Title: UBAP1 Ubiquitin-associated protein 1, Homo sapiens

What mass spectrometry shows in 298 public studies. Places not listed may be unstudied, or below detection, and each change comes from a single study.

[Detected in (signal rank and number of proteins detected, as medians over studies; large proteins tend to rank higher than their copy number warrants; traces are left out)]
iPSC-derived macrophages; rank 1700 of 7200 (2 studies, 1400 to 2100)
blood platelets; rank 1400 of 4100 (1 study)
H441 cells; rank 2200 of 7700 (2 studies, 1400 to 2900)
dermal fibroblasts; rank 2000 of 5800 (3 studies, 1600 to 2400)
prostate cancer cells; rank 2800 of 9600 (1 study)
A549 cells (Homo sapiens with Simian adenovirus Y25 with Severe acute respiratory syndrome coronavirus 2); rank 2300 of 6400 (1 study)
1321N1 cells; rank 3100 of 11000 (1 study)
renal proximal tubular epithelial cells; rank 2600 of 7500 (1 study)
renal proximal tubular epithelial cells (Homo sapiens with BK polyomavirus); rank 2600 of 7500 (1 study)
VL-17A cells; rank 2400 of 6100 (1 study)
LM2 cells; rank 2700 of 7400 (1 study)
iPSC-derived retinal pigment epithelium; rank 2700 of 7600 (1 study)
urothelial cells; rank 2800 of 7500 (1 study)
neural stem cells; rank 2900 of 8400 (2 studies, 2800 to 3000)
aortic endothelial cells; rank 3000 of 8600 (1 study)
kidney tubular epithelial cells; rank 3100 of 9200 (1 study)
skeletal muscle fibers; rank 1900 of 3200 (1 study)
THP-1 macrophages (Homo sapiens with Vaccinia virus); rank 2800 of 7200 (1 study)
urothelial cells (Homo sapiens with BK polyomavirus); rank 2900 of 7500 (1 study)
organotypic epidermis; rank 2700 of 6700 (1 study)
glioma stem cells; rank 3100 of 8500 (2 studies, 1600 to 4600)
brain endothelial cells; rank 3100 of 8500 (1 study)
cholangiocytes; rank 2900 of 7500 (1 study)
H4 cells; rank 2400 of 5100 (1 study)
A549-hACE2 cells; rank 2800 of 6700 (1 study)
foreskin fibroblasts; rank 2900 of 7200 (1 study)
granulosa cells; rank 2400 of 5200 (2 studies, 2200 to 2700)
A375 cells; rank 3000 of 7900 (2 studies, 1400 to 4700)
OCI-Ly1 cells; rank 3000 of 7900 (1 study)
neutrophils; rank 2100 of 3800 (2 studies, 1100 to 3100)
lung endothelial cells; rank 3200 of 8500 (1 study)
cancer cell lines; rank 3000 of 7300 (1 study)
A549-hACE2 cells (Homo sapiens with Severe acute respiratory syndrome coronavirus 2); rank 2900 of 6700 (1 study)
bronchial epithelial cells (Homo sapiens with Severe acute respiratory syndrome coronavirus 2); rank 2600 of 5400 (1 study)
bronchial epithelial cells (Homo sapiens with Severe acute respiratory syndrome-related coronavirus); rank 2600 of 5400 (1 study)
hTERT RPE-1 cells; rank 3200 of 7800 (2 studies, 3000 to 3400)
Calu-3 cells (Homo sapiens with Severe acute respiratory syndrome coronavirus 2); rank 3100 of 7500 (2 studies, 2400 to 3900)
kidney endothelial cells; rank 3300 of 8500 (1 study)
skin organoid epidermis; rank 3100 of 7100 (1 study)
NALM-6 cells; rank 3300 of 8100 (1 study)
DU145 cells; rank 2900 of 6200 (2 studies, 2600 to 3200)
SKOV3-IP1 cells; rank 2900 of 6300 (1 study)
aortic smooth muscle cells; rank 2700 of 5300 (1 study)
coronary artery endothelial cells; rank 2600 of 4800 (2 studies, 1800 to 3300)
blood outgrowth endothelial cells; rank 3400 of 8300 (1 study)
SCaBER cells; rank 2700 of 5400 (1 study)
tumor; rank 2900 of 6200 (1 study)
HFFF-TERT fibroblasts (Homo sapiens with Human betaherpesvirus 5); rank 3300 of 7800 (1 study)
cardiac endothelial cells; rank 3400 of 8400 (1 study)
luminal progenitor cells; rank 2900 of 5800 (1 study)
bronchial epithelial cells; rank 2800 of 5500 (1 study)
HUVEC; rank 3500 of 8500 (3 studies, 3300 to 3800)
THP-1 macrophages; rank 2700 of 5100 (4 studies, 2100 to 3800)
liver endothelial cells; rank 3500 of 8400 (1 study)
SEM cells; rank 3500 of 8100 (1 study)
NCI-H660 cells; rank 3800 of 9500 (1 study)
HAP1 cells; rank 3600 of 8600 (3 studies, 3600 to 4400)
monocytes; rank 2500 of 3900 (1 study)
blood neutrophils; rank 2600 of 4200 (2 studies, 2500 to 2700)
articular chondrocytes; rank 3400 of 7200 (1 study)
1BR3-hTERT cells; rank 3400 of 7400 (1 study)
MIA PaCa-2 cells; rank 3300 of 6800 (3 studies, 3100 to 4100)
ovarian carcinoma; rank 2700 of 4400 (1 study)
keratinocytes; rank 2600 of 4000 (1 study)
MFM223 and MDA-MB-231 cells; rank 3400 of 6900 (1 study)
endothelial colony forming cells; rank 3800 of 8300 (1 study)
MDA-MB-468 cells; rank 4300 of 11000 (1 study)
cultured breast cell line; rank 3500 of 6900 (1 study)
mesangial cells; rank 3500 of 6800 (1 study)
EGI-1 cells; rank 3200 of 5800 (1 study)
LNCaP cells; rank 3500 of 6600 (3 studies, 2700 to 3500)
COR-L24 cells; rank 4000 of 8500 (1 study)
RKO cells; rank 3600 of 7100 (2 studies, 2500 to 4800)
DAOY cells; rank 3400 of 5900 (2 studies, 3000 to 3800)
A549 cells; rank 3900 of 7700 (12 studies, middle half 3200 to 4300)
MRC-5 cells; rank 3400 of 5900 (1 study)
iPSC-derived microglia; rank 3600 of 6500 (1 study)
MRC-5 cells (Homo sapiens with Simian adenovirus Y25 with Severe acute respiratory syndrome coronavirus 2); rank 3400 of 5900 (1 study)
iPSC-derived cardiomyocytes; rank 3600 of 6500 (3 studies, 3200 to 6100)
HFFF-TERT fibroblasts (Homo sapiens with human cytomegalovirus); rank 3400 of 5800 (1 study)
A549 cells (Homo sapiens with Human adenovirus C serotype 5); rank 3400 of 5600 (1 study)
colon; rank 3100 of 4800 (1 study)
pericytes (Homo sapiens with Severe acute respiratory syndrome coronavirus 2); rank 3600 of 6500 (1 study)
A-498 cells; rank 3900 of 7400 (1 study)
MEL202 R625G-DEG cells; rank 4000 of 7900 (1 study)
MM.1S cells; rank 3700 of 6800 (5 studies, 2600 to 3900)
KBM-7 cells; rank 3900 of 7500 (1 study)
JJN-3 cells; rank 4200 of 8400 (1 study)
BJ-5ta cells; rank 3700 of 6400 (1 study)
pericytes (Homo sapiens with Human immunodeficiency virus 1 with Severe acute respiratory syndrome coronavirus 2); rank 3700 of 6500 (1 study)
PC-3 cells; rank 3900 of 7200 (4 studies, 2800 to 4600)
Ramos cells; rank 3100 of 4500 (1 study)
skin tumor; rank 3700 of 6500 (1 study)
intestinal organoid monolayers (Homo sapiens with microbial community); rank 3700 of 6300 (1 study)
BT-549 cells; rank 4000 of 7200 (2 studies, 3300 to 4600)
tonsil; rank 3300 of 5000 (1 study)
iPSC-derived neural cells; rank 4200 of 8300 (1 study)
SUM159PT cells; rank 3900 of 6800 (2 studies, 3500 to 4200)
Huh7 cells; rank 4400 of 9000 (4 studies, 4200 to 6200)
T-ALL cells; rank 4100 of 7500 (1 study)
AML cells; rank 3800 of 6600 (1 study)
embryoid bodies; rank 4000 of 7200 (1 study)
HFFF-TERT fibroblasts; rank 3600 of 5700 (1 study)
cervical squamous cell carcinoma cells; rank 3800 of 6300 (1 study)
HEK293T cells; rank 4200 of 7800 (8 studies, middle half 3100 to 4900)
embryonic stem cells; rank 4600 of 9300 (2 studies, 4400 to 4900)
Panc-1 cells; rank 4300 of 7800 (3 studies, 1800 to 4300)
HFFF-TERT fibroblasts (Homo sapiens with Vaccinia virus); rank 3700 of 5800 (1 study)
monocyte-derived macrophages; rank 3700 of 5700 (2 studies, 3600 to 3800)
lentoid bodies; rank 4600 of 8700 (1 study)
U1 cells (Homo sapiens with Human immunodeficiency virus 1); rank 3900 of 6400 (1 study)
mesenchymal stem cells; rank 4100 of 7200 (2 studies, 3700 to 4600)
NT2-D1 cells; rank 3500 of 5000 (1 study)
lung; rank 4600 of 8800 (1 study)
A2780 cells; rank 4300 of 7600 (2 studies, 3700 to 4900)
pancreatic cancer cells; rank 4100 of 7000 (2 studies, 3800 to 4500)
22Rv1 cells; rank 3900 of 6300 (4 studies, 2500 to 4300)
retinal pigment epithelium; rank 4200 of 7100 (1 study)
MDA-MB-231 cells; rank 4200 of 7100 (8 studies, middle half 3500 to 5600)
LP-1 cells; rank 4500 of 8100 (1 study)
Caco-2 cells (Homo sapiens with Severe acute respiratory syndrome coronavirus 2); rank 3600 of 5200 (1 study)
induced pluripotent stem cells; rank 4500 of 7900 (5 studies, 2700 to 5000)
HT-29 cells; rank 4600 of 8300 (4 studies, 4500 to 5200)
MCF10A cells; rank 4600 of 8400 (2 studies, 4200 to 5000)
THP-1 cells; rank 4000 of 6100 (5 studies, 2200 to 4300)
QBI-293 cells; rank 4200 of 7000 (1 study)
K562 cells; rank 4300 of 7200 (6 studies, 840 to 5600)
SW480 cells; rank 4700 of 8500 (3 studies, 4100 to 5700)
MelJuSo cells; rank 4100 of 6700 (1 study)
OPM-2 cells; rank 4600 of 8100 (1 study)
synovial membrane; rank 4300 of 7000 (1 study)
NCI-H929 cells; rank 4700 of 8500 (1 study)
MCF7 and T47D cells; rank 4400 of 7400 (1 study)
Flp-In 293 cells; rank 4500 of 7700 (1 study)
U2OS cells; rank 4400 of 7400 (7 studies, 2100 to 4600)
OVCAR-8 cells; rank 4200 of 6600 (1 study)
peripheral blood mononuclear cells; rank 4100 of 6300 (3 studies, 4100 to 4500)
SK-MEL-2 cells; rank 4200 of 6600 (1 study)
dermal microvascular endothelial cells; rank 4300 of 6700 (2 studies)
prefrontal cortex; rank 4900 of 8500 (1 study)
liver; rank 4600 of 7500 (2 studies, 3800 to 5300)
pancreatic tumor; rank 4800 of 8200 (2 studies, 4400 to 5200)
WM239A cells; rank 4500 of 7200 (1 study)
choroid plexus organoids; rank 4200 of 6300 (1 study)
U937 cells; rank 4400 of 6800 (2 studies, 4000 to 4800)
MEG-01 cells; rank 4500 of 7300 (2 studies, 4200 to 4800)
colon goblet cells; rank 4400 of 6800 (1 study)
SaOS-2 cells; rank 4500 of 7000 (1 study)
MV4-11 cells; rank 4600 of 7400 (3 studies, 4600 to 4700)
HCT116 cells; rank 4700 of 7800 (9 studies, middle half 3900 to 5000)
neural progenitor cells; rank 4700 of 7500 (2 studies, 4600 to 4700)
D283 Med cells; rank 5300 of 9600 (1 study)
microglia; rank 4600 of 7200 (1 study)
ARPE-19 cells; rank 4900 of 8300 (1 study)
LS180 cells; rank 5700 of 11000 (1 study)
Jurkat cells; rank 4900 of 8100 (4 studies, 3300 to 5100)
TIG-3 cells; rank 4400 of 6700 (1 study)
GSC456 glioblastoma stem cells; rank 4600 of 7000 (1 study)
NCI-H1568 cells; rank 4600 of 7200 (1 study)
umbilical vein endothelial cells; rank 4400 of 6500 (1 study)
pericytes; rank 4400 of 6500 (1 study)
HepG2 cells; rank 4700 of 7300 (7 studies, 3400 to 5700)
IMR-90 cells; rank 4800 of 7500 (1 study)
medulloblastoma; rank 4700 of 7200 (1 study)
MCF7 cells; rank 5100 of 8600 (3 studies, 4800 to 6000)
SK-MEL-28 cells; rank 5800 of 11000 (1 study)
DLD-1 cells; rank 5400 of 9300 (2 studies, 4700 to 6000)
HEK293 cells; rank 4900 of 7700 (9 studies, middle half 4700 to 5000)
colorectal tumor; rank 5000 of 8000 (2 studies, 4000 to 6000)
cultured cancer cells; rank 5100 of 8300 (1 study)
KM12 cells; rank 4700 of 6700 (1 study)
colon organoids; rank 4900 of 7500 (1 study)
HEK293 Flp-In cells; rank 5200 of 8400 (1 study)
HMC3 cells; rank 5100 of 8100 (2 studies, 4700 to 5600)
SK-N-BE(2) cells; rank 5000 of 7600 (1 study)
HMy2.C1R cells; rank 5000 of 7700 (1 study)
A549 cells (Homo sapiens with Influenza A virus); rank 5400 of 8800 (2 studies, 5200 to 5600)
Merkel cell carcinoma xenograft tumor (Homo sapiens with Mus musculus); rank 6000 of 11000 (1 study)
SNU-C5 cells; rank 5200 of 8000 (1 study)
SH-SY5Y cells; rank 5700 of 9400 (4 studies, 5000 to 6200)
OV81.2 cells; rank 5000 of 7200 (1 study)
PSN1 cells; rank 5500 of 8900 (1 study)
iPSC-derived astrocytes (Homo sapiens with JC polyomavirus); rank 5100 of 7600 (1 study)
ovarian tumor; rank 5600 of 8900 (1 study)
RC-K8 cells; rank 5200 of 7800 (1 study)
iPSC-derived dopaminergic neurons; rank 5500 of 8800 (1 study)
mobilized peripheral blood CD34+ cells; rank 5400 of 8300 (1 study)
melanoma cells; rank 5100 of 7400 (1 study)
HT-1080 cells; rank 5600 of 8900 (1 study)
SNU-C5 cells (Homo sapiens with Escherichia coli); rank 5700 of 9100 (1 study)
iPSC-derived neuronal cells; rank 5200 of 7600 (1 study)
BT-20 cells; rank 5400 of 8100 (1 study)
lymphoma cell lines; rank 5800 of 9100 (1 study)
Flp-In T-REx 293 cells; rank 5600 of 8300 (1 study)
T-REx-293 cells; rank 5900 of 8900 (1 study)

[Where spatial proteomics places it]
cytosol; U2OS cells, NCI-H727 cells, HEK293 cells, SGBS preadipocytes

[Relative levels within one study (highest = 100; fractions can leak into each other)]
haematopoietic and lymphoid cancer cell lines 100, kidney cancer cell lines 85, prostate cancer cell lines 69, stomach cancer cell lines 61, down to biliary tract cancer cell lines 29
BT-549 cells 100, HCC1937 cells 70, HCC1187 cells 69, HCC1954 cells 69, down to LCC2 cells 54
foreskin fibroblasts 100, induced pluripotent stem cells 66, embryoid bodies 53
RKO cells 100, induced pluripotent stem cells 53, HT-29 cells 35
COR-L24 cells 100, TT cells 10, KYSE-270 cells 7, SU.86.86 cells 5
SNU-387 cells 100, Hep3B cells 62, HLE cells 61, PH5CH hepatocytes 54, down to HepG2 cells 22
U2OS cells 100, A549 cells 33, RKO cells 29, K562 cells 25, down to HepG2 cells 8
SNU-387 cells 100, PH5CM-LTb1 cells 84, PH5CH-LTm cells 77, Hep3B cells 62, down to HepG2 cells 22

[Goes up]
cultured human cells; FBL knockdown vs scrambled control, 96 h: 1.4× (n=3)
FACS-sorted erythroid cells from in vitro differentiation of human CD34+ hematopoietic stem and progenitor cells; orthochromatic stage vs polychromatophilic stage: 1.7× (n=4)
human induced pluripotent stem cells differentiated into keratinocytes in culture; passage 0 vs day 17 of differentiation: 2.1× (n=5)
human induced pluripotent stem cell-derived retinal pigment epithelium monolayers; 12 h after enzymatic dissociation vs undissociated monolayer: 1.4× (n=3)
human induced pluripotent stem cell-derived retinal pigment epithelium monolayers; 48 h after enzymatic dissociation vs undissociated monolayer: 1.3× (n=3)
human SH-SY5Y neuroblastoma cells; differentiated vs undifferentiated, wild type: 1.7× (n=3)
human SKBR3 cells; 10-fold excess cysteine vs complete medium (24 h): 1.6× (n=3)
human SUM159 breast cancer cells; MZ1-resistant vs parental: 6.7× (n=4)

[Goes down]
human 22Rv1 prostate cancer cells vs human RWPE-1 benign prostate epithelial cells; 22Rv1 prostate cancer cells vs benign RWPE-1 cells, both in MEM: 2.2× (n=3)
patient-derived GNS166 glioma stem cells cultured as adherent neural stem cell cultures; 5 µM FRB44 vs untreated: 1.8× (n=4)
patient-derived GNS166 glioma stem cells cultured as adherent neural stem cell cultures; 5 µM FRB56 vs untreated: 1.6× (n=4)
human HFFF-TERT telomerase-immortalised foreskin fibroblasts; MVA infection with cytosine arabinoside (18 h) vs mock-infected: 1.3× (n=2)
small extracellular vesicles from the supernatant of human iPSC-derived astrocytes; JC polyomavirus infection (day 28) vs mock infection: 1.8× (n=4)
human KOLF2.1J iPSCs differentiated into neurons in culture; day 3 of neuronal differentiation vs undifferentiated iPSCs: 1.8× (n=5)
human KOLF2.1J iPSCs differentiated into neurons in culture; day 7 of neuronal differentiation vs undifferentiated iPSCs: 3.2× (n=5)
human KOLF2.1J iPSCs differentiated into neurons in culture; day 10 of neuronal differentiation vs undifferentiated iPSCs: 2.1× (n=5)
human KOLF2.1J iPSCs differentiated into neurons in culture; day 14 of neuronal differentiation vs undifferentiated iPSCs: 1.9× (n=5); this study has 2 more such comparisons
human Ff-I01 iPSCs differentiated into hepatocyte-like cells in 2D culture; day 7 of differentiation vs day 0 iPSCs: 1.4× (n=3)
human K562 chronic myeloid leukemia cells and their imatinib-resistant derivative ImR; imatinib-resistant ImR vs parental K562, both drug-free: 1.4× (n=4)
human MCF7 breast cancer cells; long-term estrogen-deprived (LTED) vs parental, both serum-starved and unstimulated: 1.6× (n=3)
human MCF7 breast cancer cells; long-term estrogen-deprived (LTED) cells in their own estrogen-free medium vs parental cells in normal medium: 1.5× (n=3)
serum-free culture medium of human MDA-MB-231 breast cancer cells; palbociclib (7 days) vs DMSO: 1.4× (n=3)
human MDA-MB-231 breast cancer cells; actinomycin D (18 h) vs untreated: 1.5× (n=5)
human MOLM-14 acute myeloid leukemia cells; 100 nM crenolanib vs DMSO control: 1.5× (n=3)
human PaTu-8988T pancreatic cancer cells; 5 uM brequinar (24 h) vs DMSO: 2× (n=3)
human ReNcell neural stem cells differentiated into neurons; day 18 vs day 0 of neuronal induction, 3D culture: 1.7× (n=2)
in vitro differentiated human SGBS adipocytes; 10 µM TBBPA vs DMSO (8 days): 2.1× (n=4)
in vitro differentiated human SGBS adipocytes; 10 µM TCBPA vs DMSO (8 days): 1.7× (n=4)
human SH-SY5Y neuroblastoma cells; 3% FBS vs 10% FBS, both with retinoic acid for 6 days: quantified only in high RA d6 (n=3)
PMA-differentiated human THP-1 macrophages; MVA infection (12 h) vs mock-infected (12 h): 1.4× (n=2)
PMA-differentiated human THP-1 macrophages; MVA infection with cytosine arabinoside (12 h) vs mock-infected (12 h): 1.3× (n=2)

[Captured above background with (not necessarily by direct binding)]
streptavidin pull-downs from human cells expressing miniTurbo-OPTN-GFP; biotin labeling vs no biotin, both after bafilomycin A1 pretreatment: 10× (n=4)
streptavidin pull-downs of biotinylated proteins from human HEK293 DPP9 knockout Flp-In T-REx cells; HA-miniTurboID-DPP9 S730A pull-down vs cells without bait, both with thapsigargin: quantified only in mTB-DPP9 S730A bait (n=2)
streptavidin pull-downs of biotinylated proteins from human Flp-In T-REx 293 cells expressing TurboID fusions; TurboID-TMEM192 vs cytosolic TurboID-NES, both after starvation and replenishment: 4.5× (n=3)
probe-labelled protein enrichments from human HEK293T cells; N3pSof probe (200 µM) vs DMSO: quantified only in N3pSof 200 µM (n=4)
streptavidin pull-downs from human NB4 promyelocytic leukemia cells differentiated with ATRA for 7 days; BirA-KINDLIN3 vs wild type, both with biotin: quantified only in BirA-KINDLIN3 + biotin (n=3)
streptavidin pull-downs of biotinylated proteins from human U87-MG cells expressing doxycycline-induced MX2 constructs with TurboID; MX2-TurboID fusion vs TurboID released from MX2 (T2A control), no interferon: 3.6× (n=4)
streptavidin pull-downs of biotinylated proteins from human U87-MG cells expressing doxycycline-induced MX2 constructs with TurboID; MX2-TurboID fusion vs TurboID released from MX2 (T2A control), both infected with HSV-1: 3.1× (n=4)

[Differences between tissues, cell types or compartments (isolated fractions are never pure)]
Homo sapiens A549 cells; late vs early endosomes, infected without amphotericin B: 2.3× higher (n=3)
Homo sapiens CD4+ T cells; nucleus vs cytosol, resting cells: 2.4× lower (n=3)
Homo sapiens CD4+ T cells; membrane/organelle fraction vs cytosol, resting cells: 1.9× lower (n=3)
Homo sapiens; fibroblasts vs iPSCs: 1.5× higher (n=3)
Homo sapiens; foreskin fibroblasts vs HS980 embryonic stem cells: 1.3× higher (n=3)
Homo sapiens; HepG2 cells vs PH5CH hepatocytes: 2.5× lower (n=3)
human neural stem cells; nucleus vs whole cell input: 3.2× lower (n=4)
human neural stem cells; nucleus vs cytosol: 3.4× lower (n=4)
Homo sapiens; PC3 vs 22RV1 cells, both vehicle controls in full medium: 2.2× lower (n=2)
Homo sapiens; RKO cells vs iPSCs: 1.9× higher (n=3)

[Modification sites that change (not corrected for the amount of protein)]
S146 phosphorylation (Q9NZ09): human BL-2 Burkitt lymphoma cells; 30 min anti-IgM stimulation vs unstimulated, both with DMSO solvent: 3.4× higher (n=2)
S146 phosphorylation (Q9NZ09): human BT-474 cells; 10% serum (10 min) vs untreated: 2.2× higher (n=4)
S146 phosphorylation (Q9NZ09): human cardiac myocytes (HCM) in culture; 10% serum (10 min) vs untreated: 5.2× higher (n=4)
S146 phosphorylation (Q9NZ09): human coronary artery endothelial cells in culture; VEGFA (25 ng/ml, 15 min) vs untreated: 26× higher (n=4)
S146 phosphorylation (Q9NZ09): human DLD-1 cells; 10% serum (10 min) vs untreated: 8.1× higher (n=4)
S146 phosphorylation (Q9NZ09): human NCI-H358 lung cancer cells; MRTX1257 (24 h) vs DMSO: 3× lower (n=4)
S146 phosphorylation (Q9NZ09): human NCI-H358 lung cancer cells; MRTX1257 (72 h) vs DMSO: 1.5× lower (n=4)
S146 phosphorylation (Q9NZ09): human HaCaT cells; 10% serum (10 min) vs untreated: 4.3× higher (n=4)
S146 phosphorylation (Q9NZ09): human MIA PaCa-2 pancreatic cancer cells; MRTX1257 (24 h) vs DMSO: 2× lower (n=4)
S146 phosphorylation (Q9NZ09): human MIA PaCa-2 cells; 10% serum (10 min) vs untreated: 1.6× higher (n=4)
S146 phosphorylation (Q9NZ09): human ML-1 cells; 10% serum (10 min) vs untreated: 4× higher (n=4)
S146 phosphorylation (Q9NZ09): human OVCAR-8 ovarian cancer cells; brigatinib (2.5 µM, 24 h) vs untreated: 1.3× lower (n=3)
S146 phosphorylation (Q9NZ09): human retinal pigment epithelial cells; USP7 inhibitor (2 h) vs untreated: 1.5× higher (n=3)
S146 phosphorylation (Q9NZ09): human retinal pigment epithelial cells; okadaic acid vs untreated: 1.3× higher (n=3)
S146 phosphorylation (Q9NZ09): human skin-derived mast cells cultured from skin; SCF (8 min) vs untreated: 13× higher (n=3)
S146 phosphorylation (Q9NZ09): human skin-derived mast cells cultured from skin; SCF (30 min) vs untreated: 19× higher (n=3)
S146 phosphorylation (Q9NZ09): human skin-derived mast cells cultured from foreskin tissue; SCF (8 min) vs untreated: 13× higher (n=3)
S146 phosphorylation (Q9NZ09): human skin-derived mast cells cultured from foreskin tissue; SCF (30 min) vs untreated: 19× higher (n=3)
S146 phosphorylation (Q9NZ09): human pluripotent stem cells differentiating into cerebral organoids; 4 days vs 0 min of differentiation: 1.6× lower (n=4)
S146 phosphorylation (Q9NZ09): human pluripotent stem cells differentiating into cerebral organoids; 8 days vs 0 min of differentiation: 1.4× lower (n=4)
S146 phosphorylation (Q9NZ09): human SW-480 colorectal adenocarcinoma cells; LB-100 (4 µM, 12 h) vs untreated: 3.5× higher (n=4)
S146 phosphorylation (Q9NZ09): human SW837 colorectal cancer cells; MRTX1257 (24 h) vs DMSO: 1.7× lower (n=4)
S146 phosphorylation (Q9NZ09): CMAS knockout THP-1 macrophages stimulated with LPS; lipid-tethered Siglec-9 glycopolypeptide vs vehicle, both with LPS for 5 min: 2.3× higher (n=3)
S146 phosphorylation (Q9NZ09): human WM239a melanoma cells stably expressing BRAF V600E; trametinib (1 µM, 2 h) vs DMSO: 5.5× lower (n=4)
S205 phosphorylation (Q9NZ09): human BL-2 Burkitt lymphoma cells; 30 min anti-IgM stimulation vs unstimulated, both with DMSO solvent: 2.1× higher (n=2)
S205 phosphorylation (Q9NZ09): washed blood platelets from healthy adult volunteers; CRP-XL (10 µg/ml, 5 min) vs resting: 3.1× higher (n=5)
S205 phosphorylation (Q9NZ09): human DLD-1 cells; 10% serum (10 min) vs untreated: 13× higher (n=4)
S205 phosphorylation (Q9NZ09): human retinal pigment epithelial cells; okadaic acid vs untreated: 1.7× higher (n=3)
S205 phosphorylation (Q9NZ09): human WM239a melanoma cells stably expressing BRAF V600E; trametinib (1 µM, 2 h) vs DMSO: 6.1× lower (n=4)
S207 phosphorylation (Q9NZ09): human ML-1 cells; 10% serum (10 min) vs untreated: 6.3× higher (n=4)
S217 phosphorylation (Q9NZ09): human retinal pigment epithelial cells; okadaic acid vs untreated: 2.5× higher (n=3)
S253 phosphorylation (Q9NZ09): human BL-2 Burkitt lymphoma cells; 30 min anti-IgM stimulation vs unstimulated, both with DMSO solvent: 1.4× higher (n=2)
S253 phosphorylation (Q9NZ09): human cardiac myocytes (HCM) in culture; 10% serum (10 min) vs untreated: 4.9× higher (n=4)
S253 phosphorylation (Q9NZ09): human DLD-1 cells; 10% serum (10 min) vs untreated: 1.6× higher (n=4)
S253 phosphorylation (Q9NZ09): human ML-1 cells; 10% serum (10 min) vs untreated: 9.5× higher (n=4)
S253 phosphorylation (Q9NZ09): human RPE-1 retinal pigment epithelial cells; DYRK1A(WT)-SFB overexpression vs parental: 2.7× lower (n=4)
S253 phosphorylation (Q9NZ09): human RPE-1 retinal pigment epithelial cells; kinase-dead DYRK1A(K188R)-SFB vs wild-type DYRK1A-SFB overexpression: 3.2× higher (n=4)
T112 phosphorylation (Q9NZ09): human BT-474 cells; 10% serum (10 min) vs untreated: 4.4× lower (n=4)